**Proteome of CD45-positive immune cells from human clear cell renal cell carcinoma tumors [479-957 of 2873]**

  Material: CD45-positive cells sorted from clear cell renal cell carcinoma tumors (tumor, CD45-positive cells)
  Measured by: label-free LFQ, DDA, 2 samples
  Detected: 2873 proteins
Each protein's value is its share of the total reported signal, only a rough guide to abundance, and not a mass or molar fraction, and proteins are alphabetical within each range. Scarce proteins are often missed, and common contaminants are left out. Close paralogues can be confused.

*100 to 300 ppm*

| Symbol | Description |
| --- | --- |
| ABHD10 | Palmitoyl-protein thioesterase ABHD10, mitochondrial |
| ACAA1 | 3-ketoacyl-CoA thiolase, peroxisomal |
| ACADS | Short-chain specific acyl-CoA dehydrogenase, mitochondrial |
| ACIN1 | Apoptotic chromatin condensation inducer in the nucleus |
| ACOT9 | Acyl-coenzyme A thioesterase 9, mitochondrial |
| ACTR1A | Alpha-centractin |
| ADAR | Double-stranded RNA-specific adenosine deaminase |
| ADD1 | Alpha-adducin |
| ADGRE5 | Adhesion G protein-coupled receptor E5 |
| ADH1B | All-trans-retinol dehydrogenase [NAD(+)] ADH1B |
| ADH5 | Alcohol dehydrogenase class-3 |
| ADSS2 | Adenylosuccinate synthetase isozyme 2 |
| AFG3L2 | Mitochondrial inner membrane m-AAA protease component AFG3L2 |
| AHSG | Alpha-2-HS-glycoprotein |
| AK3 | GTP:AMP phosphotransferase AK3, mitochondrial |
| AKR1A1 | Aldo-keto reductase family 1 member A1 |
| AKR7A2 | Aflatoxin B1 aldehyde reductase member 2 |
| ALDH1B1 | Aldehyde dehydrogenase X, mitochondrial |
| ALDH6A1 | Methylmalonate-semialdehyde/malonate-semialdehyde dehydrogenase [acylating], mitochondrial |
| ALDH7A1 | Alpha-aminoadipic semialdehyde dehydrogenase |
| ALOX5AP | Arachidonate 5-lipoxygenase-activating protein |
| ANP32A | Acidic leucine-rich nuclear phosphoprotein 32 family member A |
| ANPEP | Aminopeptidase N |
| AP1B1 | AP-1 complex subunit beta-1 |
| AP2A2 | AP-2 complex subunit alpha-2 |
| AP2M1 | AP-2 complex subunit mu |
| APBB1IP | Amyloid beta A4 precursor protein-binding family B member 1-interacting protein |
| APEX1 | DNA repair nuclease/redox regulator APEX1 |
| APOBR | Apolipoprotein B receptor |
| APOC1 | Apolipoprotein C-I |
| APOF | Apolipoprotein F |
| APOH | Beta-2-glycoprotein 1 |
| APOM | Apolipoprotein M |
| APRT | Adenine phosphoribosyltransferase |
| ARCN1 | Coatomer subunit delta |
| ARHGAP25 | Rho GTPase-activating protein 25 |
| ARHGAP45 | Rho GTPase-activating protein 45 |
| ARHGEF1 | Rho guanine nucleotide exchange factor 1 |
| ARL6IP5 | PRA1 family protein 3 |
| ARRB2 | Beta-arrestin-2 |
| ATL3 | Atlastin-3 |
| ATP5IF1 | ATPase inhibitor, mitochondrial |
| ATP5MG | ATP synthase F(0) complex subunit g, mitochondrial |
| ATP5PF | ATP synthase peripheral stalk subunit F6, mitochondrial |
| ATP6V0D1 | V-type proton ATPase subunit d 1 |
| ATP6V1E1 | V-type proton ATPase subunit E 1 |
| ATP6V1G1 | V-type proton ATPase subunit G 1 |
| BASP1 | Brain acid soluble protein 1 |
| BCAP31 | B-cell receptor-associated protein 31 |
| BCLAF1 | Bcl-2-associated transcription factor 1 |
| BLVRA | Biliverdin reductase A |
| BPGM | Bisphosphoglycerate mutase |
| BST1 | ADP-ribosyl cyclase/cyclic ADP-ribose hydrolase 2 |
| C1QB | Complement C1q subcomponent subunit B |
| C1QBP | Complement component 1 Q subcomponent-binding protein, mitochondrial |
| C1R | Complement C1r subcomponent |
| C8G | Complement component C8 gamma chain |
| CALU | Calumenin |
| CAPNS1 | Calpain small subunit 1 |
| CAPZA2 | F-actin-capping protein subunit alpha-2 |
| CAV1 | Caveolin-1 |
| CBR1 | Carbonyl reductase [NADPH] 1 |
| CCAR2 | Cell cycle and apoptosis regulator protein 2 |
| CCT2 | T-complex protein 1 subunit beta |
| CCT3 | T-complex protein 1 subunit gamma |
| CCT5 | T-complex protein 1 subunit epsilon |
| CD177 | CD177 antigen |
| CD59 | CD59 glycoprotein |
| CD63 | CD63 antigen |
| CD74 | HLA class II histocompatibility antigen gamma chain |
| CEACAM8 | Cell adhesion molecule CEACAM8 |
| CFI | Complement factor I |
| CHCHD3 | MICOS complex subunit MIC19 |
| CHD4 | Chromodomain-helicase-DNA-binding protein 4 |
| CKAP4 | Cytoskeleton-associated protein 4 |
| CLC | Galectin-10 |
| CLEC3B | Tetranectin |
| CLPB | Mitochondrial disaggregase |
| CLTA | Clathrin light chain A |
| CNN2 | Calponin-2 |
| CNPY2 | Protein canopy homolog 2 |
| CNPY3 | Protein canopy homolog 3 |
| COLGALT1 | Procollagen galactosyltransferase 1 |
| COMMD2 | COMM domain-containing protein 2 |
| COMT | Catechol O-methyltransferase |
| COPB1 | Coatomer subunit beta |
| COPB2 | Coatomer subunit beta' |
| CORO1B | Coronin-1B |
| CORO1C | Coronin-1C |
| CORO7 | Coronin-7 |
| COX17 | Cytochrome c oxidase copper chaperone |
| COX5B | Cytochrome c oxidase subunit 5B, mitochondrial |
| COX6A1 | Cytochrome c oxidase subunit 6A1, mitochondrial |
| COX6C | Cytochrome c oxidase subunit 6C |
| COX7A2 | Cytochrome c oxidase subunit 7A2, mitochondrial |
| CPB2 | Carboxypeptidase B2 |
| CPT2 | Carnitine O-palmitoyltransferase 2, mitochondrial |
| CSTB | Cystatin-B |
| CTSA | Lysosomal protective protein |
| CTSH | Pro-cathepsin H |
| CTSS | Cathepsin S |
| CUX1 | Homeobox protein cut-like 1 |
| CYB5A | Cytochrome b5 |
| CYB5R1 | NADH-cytochrome b5 reductase 1 |
| CYBA | Cytochrome b-245 light chain |
| CYC1 | Cytochrome c1, heme protein, mitochondrial |
| CYFIP2 | Cytoplasmic FMR1-interacting protein 2 |
| CYRIB | CYFIP-related Rac1 interactor B |
| DARS1 | Aspartate--tRNA ligase, cytoplasmic |
| DBI | Acyl-CoA-binding protein |
| DBNL | Drebrin-like protein |
| DCXR | L-xylulose reductase |
| DDT/DDTL | D-dopachrome decarboxylase |
| DDX1 | ATP-dependent RNA helicase DDX1 |
| DDX3X | ATP-dependent RNA helicase DDX3X |
| DDX5 | Probable ATP-dependent RNA helicase DDX5 |
| DEFA4 | Defensin alpha 4 |
| DEK | Protein DEK |
| DHRS4 | Dehydrogenase/reductase SDR family member 4 |
| DHRS7 | Dehydrogenase/reductase SDR family member 7 |
| DHX15 | ATP-dependent RNA helicase DHX15 |
| DIAPH1 | Protein diaphanous homolog 1 |
| DLAT | Dihydrolipoyllysine-residue acetyltransferase component of pyruvate dehydrogenase complex, mitochondrial |
| DNAJA1 | DnaJ homolog subfamily A member 1 |
| DNAJB11 | DnaJ homolog subfamily B member 11 |
| DNAJC13 | DnaJ homolog subfamily C member 13 |
| DOCK8 | Dedicator of cytokinesis protein 8 |
| DPP3 | Dipeptidyl peptidase 3 |
| DPP4 | Dipeptidyl peptidase 4 |
| DPYSL3 | Dihydropyrimidinase-related protein 3 |
| DYNLL2 | Dynein light chain 2, cytoplasmic |
| ECI1 | Enoyl-CoA delta isomerase 1, mitochondrial |
| EEF1D | Elongation factor 1-delta |
| EHD2 | EH domain-containing protein 2 |
| EIF2S3/EIF2S3B | Eukaryotic translation initiation factor 2 subunit 3 |
| ELMO1 | Engulfment and cell motility protein 1 |
| EPHX1 | Epoxide hydrolase 1 |
| EPRS1 | Bifunctional glutamate/proline--tRNA ligase |
| ERAP1 | Endoplasmic reticulum aminopeptidase 1 |
| ERLIN2 | Erlin-2 |
| ERO1A | ERO1-like protein alpha |
| ESYT1 | Extended synaptotagmin-1 |
| ETHE1 | Persulfide dioxygenase ETHE1, mitochondrial |
| FAM162A | Protein FAM162A |
| FCAR | Immunoglobulin alpha Fc receptor |
| FCN1 | Ficolin-1 |
| FECH | Ferrochelatase, mitochondrial |
| FKBP2 | Peptidyl-prolyl cis-trans isomerase FKBP2 |
| FLII | Protein flightless-1 homolog |
| FLOT2 | Flotillin-2 |
| FMNL1 | Formin-like protein 1 |
| FTH1 | Ferritin heavy chain |
| GAA | Lysosomal alpha-glucosidase |
| GCLC | Glutamate--cysteine ligase catalytic subunit |
| GFUS | GDP-L-fucose synthase |
| GGH | Gamma-glutamyl hydrolase |
| GIMAP4 | GTPase IMAP family member 4 |
| GLIPR2 | Golgi-associated plant pathogenesis-related protein 1 |
| GLO1 | Lactoylglutathione lyase |
| GLRX | Glutaredoxin-1 |
| GLS | Glutaminase kidney isoform, mitochondrial |
| GLYR1 | Cytokine-like nuclear factor N-PAC |
| GNB4 | Guanine nucleotide-binding protein subunit beta-4 |
| GNG5 | Guanine nucleotide-binding protein G(I)/G(S)/G(O) subunit gamma-5 |
| GOT2 | Aspartate aminotransferase, mitochondrial |
| GPD2 | Glycerol-3-phosphate dehydrogenase, mitochondrial |
| GPNMB | Transmembrane glycoprotein NMB |
| GPX4 | Phospholipid hydroperoxide glutathione peroxidase GPX4 |
| GRHPR | Glyoxylate reductase/hydroxypyruvate reductase |
| GSR | Glutathione reductase, mitochondrial |
| GSTA1/GSTA5 | Glutathione S-transferase A1 |
| GYS1 | Glycogen [starch] synthase, muscle |
| GZMA | Granzyme A |
| H6PD | GDH/6PGL endoplasmic bifunctional protein |
| HABP2 | Factor VII-activating protease |
| HAGH | Hydroxyacylglutathione hydrolase, mitochondrial |
| HCFC1 | Host cell factor 1 |
| HCK | Tyrosine-protein kinase HCK |
| HCLS1 | Hematopoietic lineage cell-specific protein |
| HDAC1 | Histone deacetylase 1 |
| HDGF | Hepatoma-derived growth factor |
| HDHD3 | Haloacid dehalogenase-like hydrolase domain-containing protein 3 |
| HEXA | Beta-hexosaminidase subunit alpha |
| HIBADH | 3-hydroxyisobutyrate dehydrogenase, mitochondrial |
| HINT1 | Adenosine 5'-monophosphoramidase HINT1 |
| HLA-C | HLA class I histocompatibility antigen, C alpha chain |
| HLA-DMA | HLA class II histocompatibility antigen, DM alpha chain |
| HLA-DPB1 | HLA class II histocompatibility antigen, DP beta 1 chain |
| HMGA1 | High mobility group protein HMG-I/HMG-Y |
| HMGCL | Hydroxymethylglutaryl-CoA lyase, mitochondrial |
| HMGN1 | Non-histone chromosomal protein HMG-14 |
| HMGN4 | High mobility group nucleosome-binding domain-containing protein 4 |
| HMOX1 | Heme oxygenase 1 |
| HNRNPA0 | Heterogeneous nuclear ribonucleoprotein A0 |
| HNRNPF | Heterogeneous nuclear ribonucleoprotein F |
| HNRNPH2 | Heterogeneous nuclear ribonucleoprotein H2 |
| HNRNPH3 | Heterogeneous nuclear ribonucleoprotein H3 |
| HNRNPUL1 | Heterogeneous nuclear ribonucleoprotein U-like protein 1 |
| HSD17B11 | Estradiol 17-beta-dehydrogenase 11 |
| HSD17B12 | Very-long-chain 3-oxoacyl-CoA reductase |
| HSDL2 | Hydroxysteroid dehydrogenase-like protein 2 |
| HSF1 | Heat shock factor protein 1 |
| HSP90AB4P | Putative heat shock protein HSP 90-beta 4 |
| HSPA4 | Heat shock 70 kDa protein 4 |
| IARS2 | Isoleucine--tRNA ligase, mitochondrial |
| IDH1 | Isocitrate dehydrogenase [NADP] cytoplasmic |
| IDH3A | Isocitrate dehydrogenase [NAD] subunit alpha, mitochondrial |
| IDH3B | Isocitrate dehydrogenase [NAD] subunit beta, mitochondrial |
| IGFALS | Insulin-like growth factor-binding protein complex acid labile subunit |
| IGHG2 | Immunoglobulin heavy constant gamma 2 |
| IL16 | Pro-interleukin-16 |
| ILF2 | Interleukin enhancer-binding factor 2 |
| IMPDH2 | Inosine-5'-monophosphate dehydrogenase 2 |
| IQGAP2 | Ras GTPase-activating-like protein IQGAP2 |
| ISOC2 | Isochorismatase domain-containing protein 2 |
| KCNAB2 | Voltage-gated potassium channel subunit beta-2 |
| KHDRBS1 | KH domain-containing, RNA-binding, signal transduction-associated protein 1 |
| KHSRP | Far upstream element-binding protein 2 |
| KLKB1 | Plasma kallikrein |
| KRT19 | Keratin, type I cytoskeletal 19 |
| LACTB | Serine beta-lactamase-like protein LACTB, mitochondrial |
| LAMP1 | Lysosome-associated membrane glycoprotein 1 |
| LAMP2 | Lysosome-associated membrane glycoprotein 2 |
| LAMTOR2 | Ragulator complex protein LAMTOR2 |
| LAMTOR5 | Ragulator complex protein LAMTOR5 |
| LBR | Delta(14)-sterol reductase LBR |
| LDHB | L-lactate dehydrogenase B chain |
| LGALS3 | Galectin-3 |
| LGALS3BP | Galectin-3-binding protein |
| LGALS9 | Galectin-9 |
| LMAN2 | Vesicular integral-membrane protein VIP36 |
| LONP1 | Lon protease homolog, mitochondrial |
| LPCAT2 | Lysophosphatidylcholine acyltransferase 2 |
| LUC7L2 | Putative RNA-binding protein Luc7-like 2 |
| MAN2B1 | Lysosomal alpha-mannosidase |
| MANF | Mesencephalic astrocyte-derived neurotrophic factor |
| MAPK14 | Mitogen-activated protein kinase 14 |
| MCCC1 | Methylcrotonoyl-CoA carboxylase subunit alpha, mitochondrial |
| MDH1 | Malate dehydrogenase, cytoplasmic |
| MECP2 | Methyl-CpG-binding protein 2 |
| MLEC | Malectin |
| MMP8 | Neutrophil collagenase |
| MT-CO2 | Cytochrome c oxidase subunit 2 |
| MTHFD1 | C-1-tetrahydrofolate synthase, cytoplasmic |
| MVP | Major vault protein |
| MYDGF | Myeloid-derived growth factor |
| MYO1G | Unconventional myosin-Ig |
| MYOF | Myoferlin |
| NAGK | N-acetyl-D-glucosamine kinase |
| NANS | N-acetylneuraminate-9-phosphate synthase |
| NCEH1 | Neutral cholesterol ester hydrolase 1 |
| NCKAP1L | Nck-associated protein 1-like |
| NDRG1 | Protein NDRG1 |
| NDUFA10 | NADH dehydrogenase [ubiquinone] 1 alpha subcomplex subunit 10, mitochondrial |
| NDUFA4 | Cytochrome c oxidase subunit NDUFA4 |
| NDUFA5 | NADH dehydrogenase [ubiquinone] 1 alpha subcomplex subunit 5 |
| NDUFA8 | NADH dehydrogenase [ubiquinone] 1 alpha subcomplex subunit 8 |
| NDUFA9 | NADH dehydrogenase [ubiquinone] 1 alpha subcomplex subunit 9, mitochondrial |
| NDUFAF2 | NADH dehydrogenase [ubiquinone] 1 alpha subcomplex assembly factor 2 |
| NDUFB10 | NADH dehydrogenase [ubiquinone] 1 beta subcomplex subunit 10 |
| NDUFB9 | NADH dehydrogenase [ubiquinone] 1 beta subcomplex subunit 9 |
| NDUFS3 | NADH dehydrogenase [ubiquinone] iron-sulfur protein 3, mitochondrial |
| NDUFV2 | NADH dehydrogenase [ubiquinone] flavoprotein 2, mitochondrial |
| NIBAN1 | Protein Niban 1 |
| NID1 | Nidogen-1 |
| NIPSNAP1 | Protein NipSnap homolog 1 |
| NIPSNAP2 | Protein NipSnap homolog 2 |
| NME2/NME2P1 | Nucleoside diphosphate kinase B |
| NNMT | Nicotinamide N-methyltransferase |
| NOMO3/NOMO2/NOMO1 | BOS complex subunit NOMO3 |
| NOP56 | Nucleolar protein 56 |
| NOP58 | Nucleolar protein 58 |
| NPC2 | NPC intracellular cholesterol transporter 2 |
| NSF | Vesicle-fusing ATPase |
| NUCB1 | Nucleobindin-1 |
| NUTF2 | Nuclear transport factor 2 |
| OLFM4 | Olfactomedin-4 |
| OPA1 | Dynamin-like GTPase OPA1, mitochondrial |
| ORM1 | Alpha-1-acid glycoprotein 1 |
| OTUB1 | Ubiquitin thioesterase OTUB1 |
| OXCT1 | Succinyl-CoA:3-ketoacid coenzyme A transferase 1, mitochondrial |
| PABPC1 | Polyadenylate-binding protein 1 |
| PAFAH1B1 | Platelet-activating factor acetylhydrolase IB subunit beta |
| PARVG | Gamma-parvin |
| PCK2 | Phosphoenolpyruvate carboxykinase [GTP], mitochondrial |
| PCMT1 | Protein-L-isoaspartate(D-aspartate) O-methyltransferase |
| PCYOX1 | Prenylcysteine oxidase 1 |
| PDHB | Pyruvate dehydrogenase E1 component subunit beta, mitochondrial |
| PDIA5 | Protein disulfide-isomerase A5 |
| PDXK | Pyridoxal kinase |
| PEBP1 | Phosphatidylethanolamine-binding protein 1 |
| PFKP | ATP-dependent 6-phosphofructokinase, platelet type |
| PGM2 | Phosphopentomutase |
| PIP4K2A | Phosphatidylinositol 5-phosphate 4-kinase type-2 alpha |
| PLCG2 | 1-phosphatidylinositol 4,5-bisphosphate phosphodiesterase gamma-2 |
| PLEK | Pleckstrin |
| PLRG1 | Pleiotropic regulator 1 |
| PPIF | Peptidyl-prolyl cis-trans isomerase F, mitochondrial |
| PPP1CA | Serine/threonine-protein phosphatase PP1-alpha catalytic subunit |
| PPP2CA | Serine/threonine-protein phosphatase 2A catalytic subunit alpha isoform |
| PPT1 | Palmitoyl-protein thioesterase 1 |
| PRCP | Lysosomal Pro-X carboxypeptidase |
| PRDX4 | Peroxiredoxin-4 |
| PRG2 | Bone marrow proteoglycan |
| PRKACA | cAMP-dependent protein kinase catalytic subunit alpha |
| PRKAR1A | cAMP-dependent protein kinase type I-alpha regulatory subunit |
| PRKCD | Protein kinase C delta type |
| PROS1 | Vitamin K-dependent protein S |
| PRPF8 | Pre-mRNA-processing-splicing factor 8 |
| PSMA1 | Proteasome subunit alpha type-1 |
| PSMA6 | Proteasome subunit alpha type-6 |
| PSMB1 | Proteasome subunit beta type-1 |
| PSMC1 | 26S proteasome regulatory subunit 4 |
| PSMC6 | 26S proteasome regulatory subunit 10B |
| PSMD2 | 26S proteasome non-ATPase regulatory subunit 2 |
| PTGES2 | Prostaglandin E synthase 2 |
| PTGES3 | Prostaglandin E synthase 3 |
| PTMA | Prothymosin alpha |
| RAB10 | Ras-related protein Rab-10 |
| RAB11FIP1 | Rab11 family-interacting protein 1 |
| RAB14 | Ras-related protein Rab-14 |
| RAB1A | Ras-related protein Rab-1A |
| RAB27A | Ras-related protein Rab-27A |
| RAB2A/RAB2B | Ras-related protein Rab-2A |
| RAB3D | Ras-related protein Rab-3D |
| RBBP4 | Histone-binding protein RBBP4 |
| RBM14 | RNA-binding protein 14 |
| RCC1 | Regulator of chromosome condensation |
| RCN1 | Reticulocalbin-1 |
| RECQL | ATP-dependent DNA helicase Q1 |
| REEP5 | Receptor expression-enhancing protein 5 |
| RETN | Resistin |
| RNASET2 | Ribonuclease T2 |
| RNPEP | Aminopeptidase B |
| RPL10 | Large ribosomal subunit protein uL16 |
| RPL10A | Large ribosomal subunit protein uL1 |
| RPL11 | Large ribosomal subunit protein uL5 |
| RPL18 | Large ribosomal subunit protein eL18 |
| RPL18A | Large ribosomal subunit protein eL20 |
| RPL23 | Large ribosomal subunit protein uL14 |
| RPL23A | Large ribosomal subunit protein uL23 |
| RPL26/RPL26L1 | Large ribosomal subunit protein uL24 |
| RPL27A | Large ribosomal subunit protein uL15 |
| RPL28 | Large ribosomal subunit protein eL28 |
| RPL3 | Large ribosomal subunit protein uL3 |
| RPL35A | Large ribosomal subunit protein eL33 |
| RPL4 | Large ribosomal subunit protein uL4 |
| RPL5 | Large ribosomal subunit protein uL18 |
| RPL6 | Large ribosomal subunit protein eL6 |
| RPL7 | Large ribosomal subunit protein uL30 |
| RPL8 | Large ribosomal subunit protein uL2 |
| RPL9 | Large ribosomal subunit protein uL6 |
| RPLP1 | Large ribosomal subunit protein P1 |
| RPLP2 | Large ribosomal subunit protein P2 |
| RPS11 | Small ribosomal subunit protein uS17 |
| RPS12 | Small ribosomal subunit protein eS12 |
| RPS13 | Small ribosomal subunit protein uS15 |
| RPS15A | Small ribosomal subunit protein uS8 |
| RPS16 | Small ribosomal subunit protein uS9 |
| RPS18 | Small ribosomal subunit protein uS13 |
| RPS19 | Small ribosomal subunit protein eS19 |
| RPS5 | Small ribosomal subunit protein uS7 |
| RPS7 | Small ribosomal subunit protein eS7 |
| RPS9 | Small ribosomal subunit protein uS4 |
| RPSA | Small ribosomal subunit protein uS2 |
| RRBP1 | Ribosome-binding protein 1 |
| RSF1 | Remodeling and spacing factor 1 |
| RTCB | RNA-splicing ligase RtcB homolog |
| RTN3 | Reticulon-3 |
| RUVBL1 | RuvB-like 1 |
| S100A10 | Protein S100-A10 |
| SAFB | Scaffold attachment factor B1 |
| SDCBP | Syntenin-1 |
| SDF2L1 | Stromal cell-derived factor 2-like protein 1 |
| SDHB | Succinate dehydrogenase [ubiquinone] iron-sulfur subunit, mitochondrial |
| SEC22B | Vesicle-trafficking protein SEC22b |
| SELENBP1 | Methanethiol oxidase |
| SEPTIN11 | Septin-11 |
| SEPTIN2 | Septin-2 |
| SEPTIN6 | Septin-6 |
| SEPTIN7 | Septin-7 |
| SEPTIN9 | Septin-9 |
| SERPINB9 | Serpin B9 |
| SERPINC1 | Antithrombin-III |
| SERPINF2 | Alpha-2-antiplasmin |
| SF3A1 | Splicing factor 3A subunit 1 |
| SF3B1 | Splicing factor 3B subunit 1 |
| SF3B3 | Splicing factor 3B subunit 3 |
| SFXN3 | Sideroflexin-3 |
| SH3BGRL | Adapter SH3BGRL |
| SH3BGRL3 | SH3 domain-binding glutamic acid-rich-like protein 3 |
| SKAP2 | Src kinase-associated phosphoprotein 2 |
| SLC25A1 | Tricarboxylate transport protein, mitochondrial |
| SLC25A11 | Mitochondrial 2-oxoglutarate/malate carrier protein |
| SLC25A5 | ADP/ATP translocase 2 |
| SLC4A1 | Band 3 anion transport protein |
| SMARCA5 | SWI/SNF-related matrix-associated actin-dependent regulator of chromatin subfamily A member 5 |
| SMC1A | Structural maintenance of chromosomes protein 1A |
| SMC3 | Structural maintenance of chromosomes protein 3 |
| SND1 | Staphylococcal nuclease domain-containing protein 1 |
| SNRNP200 | U5 small nuclear ribonucleoprotein 200 kDa helicase |
| SNRNP40 | U5 small nuclear ribonucleoprotein 40 kDa protein |
| SNRNP70 | U1 small nuclear ribonucleoprotein 70 kDa |
| SNRPD1 | Small nuclear ribonucleoprotein Sm D1 |
| SNRPD3 | Small nuclear ribonucleoprotein Sm D3 |
| SNRPG/SNRPGP15 | Small nuclear ribonucleoprotein G |
| SNRPN/SNRPB | Small nuclear ribonucleoprotein-associated protein N |
| SNU13 | NHP2-like protein 1 |
| SPCS2 | Signal peptidase complex subunit 2 |
| SRI | Sorcin |
| SRP14 | Signal recognition particle 14 kDa protein |
| SRP9 | Signal recognition particle 9 kDa protein |
| SRRM2 | Serine/arginine repetitive matrix protein 2 |
| SRSF10 | Serine/arginine-rich splicing factor 10 |
| SRSF4 | Serine/arginine-rich splicing factor 4 |
| SSB | Lupus La protein |
| SSBP1 | Single-stranded DNA-binding protein, mitochondrial |
| ST13/ST13P5/ST13P4 | Hsc70-interacting protein |
| STAT1 | Signal transducer and activator of transcription 1-alpha/beta |
| STING1 | Stimulator of interferon genes protein |
| STK10 | Serine/threonine-protein kinase 10 |
| STOML2 | Stomatin-like protein 2, mitochondrial |
| STX7 | Syntaxin-7 |
| STXBP2 | Syntaxin-binding protein 2 |
| SUB1 | Activated RNA polymerase II transcriptional coactivator p15 |
| SUCLA2 | Succinate--CoA ligase [ADP-forming] subunit beta, mitochondrial |
| SUCLG1 | Succinate--CoA ligase [ADP/GDP-forming] subunit alpha, mitochondrial |
| SULT1A1/SULT1A2 | Sulfotransferase 1A1 |
| SUN2 | SUN domain-containing protein 2 |
| SYNCRIP | Heterogeneous nuclear ribonucleoprotein Q |
| TAF15 | TATA-binding protein-associated factor 2N |
| TAP1 | Antigen peptide transporter 1 |
| TAP2 | Antigen peptide transporter 2 |
| TAPBP | Tapasin |
| TARDBP | TAR DNA-binding protein 43 |
| TBL1XR1 | F-box-like/WD repeat-containing protein TBL1XR1 |
| TCIRG1 | V-type proton ATPase 116 kDa subunit a 3 |
| TCP1 | T-complex protein 1 subunit alpha |
| TES | Testin |
| TFAM | Transcription factor A, mitochondrial |
| TGFBI | Transforming growth factor-beta-induced protein ig-h3 |
| THBS1 | Thrombospondin-1 |
| THRAP3 | Thyroid hormone receptor-associated protein 3 |
| TMED2 | Transmembrane emp24 domain-containing protein 2 |
| TMED7 | Transmembrane emp24 domain-containing protein 7 |
| TMED9 | Transmembrane emp24 domain-containing protein 9 |
| TMOD3 | Tropomodulin-3 |
| TOMM70 | Mitochondrial import receptor subunit TOM70 |
| TOP1 | DNA topoisomerase 1 |
| TOP2B | DNA topoisomerase 2-beta |
| TOR1AIP1 | Torsin-1A-interacting protein 1 |
| TPM3 | Tropomyosin alpha-3 chain |
| TPR | Nucleoprotein TPR |
| TPT1 | Translationally-controlled tumor protein |
| TRA2B | Transformer-2 protein homolog beta |
| TRAPPC3 | Trafficking protein particle complex subunit 3 |
| TRIM4 | E3 ubiquitin-protein ligase TRIM4 |
| TSPO | Translocator protein |
| TST | Thiosulfate sulfurtransferase |
| TUBA4A | Tubulin alpha-4A chain |
| TWF2 | Twinfilin-2 |
| TXNRD2 | Thioredoxin reductase 2, mitochondrial |
| U2AF1 | Splicing factor U2AF 35 kDa subunit |
| U2AF2 | Splicing factor U2AF 65 kDa subunit |
| UBE2I | SUMO-conjugating enzyme UBC9 |
| UBE2L3 | Ubiquitin-conjugating enzyme E2 L3 |
| UBE2N/UBE2NL | Ubiquitin-conjugating enzyme E2 N |
| UCHL3 | Ubiquitin carboxyl-terminal hydrolase isozyme L3 |
| UNC13D | Protein unc-13 homolog D |
| USP14 | Ubiquitin carboxyl-terminal hydrolase 14 |
| VAPA | Vesicle-associated membrane protein-associated protein A |
| VAV1 | Proto-oncogene vav |
| VCL | Vinculin |
| VDAC3 | Non-selective voltage-gated ion channel VDAC3 |
| VPS29 | Vacuolar protein sorting-associated protein 29 |
| WARS1 | Tryptophan--tRNA ligase, cytoplasmic |
| XPO1 | Exportin-1 |
| ZC3HAV1 | Zinc finger CCCH-type antiviral protein 1 |
| ZYX | Zyxin |